== GKAP1 – G kinase-anchoring protein 1 in Homo sapiens ==

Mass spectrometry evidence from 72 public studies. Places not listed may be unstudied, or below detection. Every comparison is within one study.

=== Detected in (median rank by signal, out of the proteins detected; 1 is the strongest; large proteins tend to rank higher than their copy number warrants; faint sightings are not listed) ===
• blastocyst [no. 5 of 5800 (1 study)]
• germinal vesicle oocytes [no. 13 of 6000 (1 study)]
• 2-cell embryo [no. 47 of 6100 (1 study)]
• testis [no. 1100 of 5700 (1 study)]
• induced neurons [no. 2900 of 7800 (2 studies, 2200 to 3700)]
• HEK293T cells [no. 3400 of 6700 (4 studies, 2300 to 3500)]
• T-ALL cells [no. 3700 of 7500 (1 study)]
• cortical organoids [no. 3100 of 4800 (1 study)]
• KCNR cells [no. 4300 of 8700 (1 study)]
• MAST109 cells [no. 4300 of 8700 (1 study)]
• telencephalic organoids [no. 3600 of 5900 (1 study)]
• SW480 cells [no. 4200 of 7900 (1 study)]
• HEK293 cells [no. 4100 of 7700 (4 studies, 1200 to 6700)]
• LNCaP AI cells [no. 3900 of 6700 (1 study)]
• SH-SY5Y cells [no. 4600 of 9000 (6 studies, 2700 to 6300)]
• heart left ventricle [no. 3600 of 5500 (1 study)]
• iPSC-derived neuronal cells [no. 4300 of 7600 (1 study)]
• cerebral organoids [no. 4400 of 7800 (1 study)]
• neural progenitor cells [no. 3900 of 5700 (1 study)]
• DAOY cells [no. 4400 of 7000 (1 study)]
• Ewing sarcoma cells [no. 4500 of 7300 (1 study)]
• U2OS cells [no. 5000 of 8700 (3 studies, 3400 to 6300)]
• HEK293 Flp-In cells [no. 5000 of 8400 (1 study)]
• Flp-In 293 cells [no. 4800 of 7700 (1 study)]
• induced pluripotent stem cells [no. 5400 of 9600 (2 studies, 4500 to 6200)]
• Mast97 cells [no. 5200 of 8700 (1 study)]
• SW620 cells [no. 5000 of 7900 (1 study)]
• iPSC-derived neural cells [no. 5200 of 8300 (1 study)]
• D283 Med cells [no. 5800 of 9600 (1 study)]
• Jurkat cells [no. 5500 of 8400 (3 studies, 5200 to 5600)]
• A2780 cells [no. 5200 of 7600 (2 studies, 5000 to 5400)]
• A549 cells [no. 5400 of 8000 (3 studies, 4300 to 6300)]
• Flp-In T-REx 293 cells [no. 5600 of 8300 (1 study)]
• T-REx-293 cells [no. 6000 of 8900 (1 study)]
• embryoid bodies [no. 6500 of 9500 (1 study)]
• iPSC-derived cardiomyocytes [no. 7600 of 11000 (1 study)]

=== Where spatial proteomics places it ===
• nucleus (UniProt gives Golgi) [U2OS cells, NCI-H1568 cells, NCI-H1975 cells, NCI-H2009 cells]
• 40S ribosome (UniProt gives Golgi) [U2OS cells]
• high-density nucleosol, including ribosome (UniProt gives Golgi) [HCC827 cells, MCF7 cells]

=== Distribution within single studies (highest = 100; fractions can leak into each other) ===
• MCF7 cells 100, LCC2 cells 83, HCC1187 cells 58, SK-BR-3 cells 44, down to BT-549 cells 29
• HCC1419 cells 100, MCF7 cells 98, CAL-51 cells 67, SUM149PT cells 63, down to T47D cells 24
• MDA-MB-468 cells 100, MDA-MB-231 cells 85, HCC1599 cells 82, HCC1937 cells 76, down to BT-549 cells 43
• KARPAS-45 cells 100, RPMI-8402 cells 82, PF-382 cells 78, MHH-CALL-3 cells 75, down to 697 cells 18

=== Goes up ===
• human A673 Ewing sarcoma cells with doxycycline-inducible EWSR1-FLI1 shRNA | doxycycline-induced EWSR1-FLI1 knockdown vs untreated | 3.6× (n=3)
• human CHLA-10 Ewing sarcoma cells with doxycycline-inducible EWSR1-FLI1 shRNA | doxycycline-induced EWSR1-FLI1 knockdown vs untreated | 1.7× (n=3)
• human EW-22 Ewing sarcoma cells with doxycycline-inducible EWSR1-FLI1 shRNA | doxycycline-induced EWSR1-FLI1 knockdown vs untreated | 1.8× (n=3)
• human EW-7 Ewing sarcoma cells with doxycycline-inducible EWSR1-FLI1 shRNA | doxycycline-induced EWSR1-FLI1 knockdown vs untreated | 2.4× (n=3)
• human HEK293T cells | MG132 vs DMSO in complete medium | 1.7× (n=4)
• human hiPSC-derived Ngn2-induced neurons vs human hiPSCs | Ngn2-induced neurons (18 days) vs hiPSCs | 62× (n=2)
• H9 human embryonic stem cells differentiating into induced neurons by NGN2 induction | day 1 vs day 0 of neuronal differentiation | 1.5× (n=2)
• H9 human embryonic stem cells differentiating into induced neurons by NGN2 induction | day 2 vs day 0 of neuronal differentiation | 1.7× (n=2)
• H9 human embryonic stem cells differentiating into induced neurons by NGN2 induction | day 4 vs day 0 of neuronal differentiation | 2.3× (n=2)
• H9 human embryonic stem cells differentiating into induced neurons by NGN2 induction | day 6 vs day 0 of neuronal differentiation | 5.5× (n=2); this study has 3 more such comparisons
• human induced pluripotent stem cells 201B7 vs human dermal fibroblasts HDF1388 in culture | iPSC 201B7 vs parental dermal fibroblasts | quantified only in iPSC (n=3)
• human NGN3-inducible iPSC-derived neurons (NGN3m line) differentiated in culture | day 3 vs day 0 of doxycycline-induced NGN3 differentiation | quantified only in Day 3 (n=3)
• human NGN3-inducible iPSC-derived neurons (NGN3m line) differentiated in culture | day 5 vs day 0 of doxycycline-induced NGN3 differentiation | quantified only in Day 5 (n=3)
• human NGN3-inducible iPSC-derived neurons (NGN3m line) differentiated in culture | day 5 vs day 3 of doxycycline-induced NGN3 differentiation | 2× (n=3)
• early-stage non-small cell lung cancer tumours | large cell neuroendocrine carcinoma vs adenocarcinoma | 2.9× (n=10)
• human MCF7 breast cancer cells | tamoxifen-resistant (TAMR) cells with 4-hydroxytamoxifen vs parental cells in normal medium | 2× (n=3)
• human MHH-ES-1 Ewing sarcoma cells with doxycycline-inducible EWSR1-FLI1 shRNA | doxycycline-induced EWSR1-FLI1 knockdown vs untreated | 2.7× (n=3)
• human RD-ES Ewing sarcoma cells with doxycycline-inducible EWSR1-FLI1 shRNA | doxycycline-induced EWSR1-FLI1 knockdown vs untreated | 2.4× (n=3)
• human SH-SY5Y neuroblastoma cells | differentiated vs undifferentiated, wild type | quantified only in Diff WT (n=3)
• human SK-ES-1 Ewing sarcoma cells with doxycycline-inducible EWSR1-FLI1 shRNA | doxycycline-induced EWSR1-FLI1 knockdown vs untreated | 1.5× (n=3)
• human SKOV3-IP1 ovarian cancer cells | 500 nM decitabine vs untreated | 2.9× (n=3)

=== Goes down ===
• human A549-ACE2 cells | tubercidin vs DMSO, SARS-CoV infected | quantified only in SARS-CoV DMSO (n=4)
• human EW-3 Ewing sarcoma cells with doxycycline-inducible EWSR1-ERG shRNA | doxycycline-induced EWSR1-ERG knockdown vs untreated | 1.6× (n=3)
• human HEK293 wild-type cells | hypoxia (1% O2, 1 week) vs normoxia (21% O2) | 1.8× (n=3)
• human HEK293T cells | cysteine-free medium vs complete medium (24 h) | 1.7× (n=4)
• day-12 induced neurons derived from human H9 embryonic stem cells | ATG12 knockout vs wild type | 1.4× (n=3)
• human iPSC-derived (KOLF2.1J) neurons differentiated for 21 days | H1N1 (MOI 5, 48 h) vs mock infection | 2.1× (n=3)
• human pancreatic ductal adenocarcinoma cells | JWJ-01-306 (5 days) vs DMSO | 1.6× (n=3)
• human RC-K8 lymphoma cell clones | ZNF217 knockout vs wild type | 1.6× (n=4)
• human RH-1 Ewing sarcoma cells with doxycycline-inducible EWSR1-FLI1 shRNA | doxycycline-induced EWSR1-FLI1 knockdown vs untreated | 2.1× (n=3)
• human SK-N-BE2 neuroblastoma cells | VZV infection (22 h) vs uninfected | quantified only in uninfected (n=4)
• human SW620 colorectal adenocarcinoma cells vs human SW480 colorectal adenocarcinoma cells | SW620 vs SW480 cells | 1.8× (n=3)
• intact dorsal forebrain-enriched telencephalic organoids grown from human H9 embryonic stem cells | day 60 vs day 40 | 1.4× (n=3)
• human U251 glioblastoma cells under continuous temozolomide treatment | temozolomide for 6 days vs untreated | 1.7× (n=5)
• human U251 glioblastoma cells under continuous temozolomide treatment | temozolomide for 10 days vs untreated | 1.8× (n=5)
• human WERI-RB1 retinoblastoma cells | etoposide-resistant WERI-ETOR vs parental WERI-RB1 | 2.1× (n=5)

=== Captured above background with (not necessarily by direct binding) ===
• streptavidin pull-downs of biotinylated proteins from human HEK293 Flp-In cells expressing TurboID-RNF10 vs streptavidin pull-downs of biotinylated proteins from human HEK293 Flp-In cells expressing TurboID-eGFP | TurboID-RNF10 (24 h) pull-down vs TurboID-eGFP (6 h induction) pull-down | 3.2× (n=3)
• anti-FLAG pull-downs from human SW480 colon cancer cells | Flag-Tet2CD pull-down vs empty vector pull-down | quantified only in SW480 Tet2CD (n=3, technical repeats)

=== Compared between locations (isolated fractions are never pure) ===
• Homo sapiens CD4+ T cells | nucleus vs cytosol, resting cells | 1.8× lower (n=3)
• Homo sapiens | immortalized HCMEC/D3 cells vs primary HBMVEC | 6.1× higher (n=3)

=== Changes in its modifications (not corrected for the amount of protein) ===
• S180 phosphorylation (Q5VSY0): human PANC-1 pancreatic carcinoma cells | vvDD-IL2 vaccinia virus infection vs mock | 6× higher (n=4)
• S23 phosphorylation (Q5VSY0): human OVCAR5 ovarian cancer cells | cisplatin for 24 h vs untreated, V5-CT45 cells | quantified only in CT45 cisplatin 24h (n=4)
• S25 phosphorylation (Q5VSY0): human OVCAR5 ovarian cancer cells | cisplatin for 24 h vs untreated, V5-CT45 cells | quantified only in CT45 cisplatin 24h (n=4)
• S27 phosphorylation (Q5VSY0): human OVCAR5 ovarian cancer cells | cisplatin for 24 h vs untreated, V5-CT45 cells | quantified only in CT45 cisplatin 24h (n=4)
• S360 phosphorylation (Q5VSY0): human BL-2 Burkitt lymphoma cells | 30 min anti-IgM stimulation vs unstimulated, both with DMSO solvent | 1.5× higher (n=2)
• S360 phosphorylation (Q5VSY0): human D425 medulloblastoma cells | Prostetin (250 nM, 1 h) vs DMSO, both stimulated with bFGF | 1.6× higher (n=3)
• S360 phosphorylation (Q5VSY0): human NCI-H358 lung cancer cells | MRTX1257 (24 h) vs DMSO | 2.7× lower (n=4)
• S360 phosphorylation (Q5VSY0): human PANC-1 pancreatic carcinoma cells | vvDD-IL2 vaccinia virus infection vs mock | 2× higher (n=4)
• S360 phosphorylation (Q5VSY0): human RC-K8 lymphoma cell clones | ZNF217 knockout vs wild type | 3.2× lower (n=4)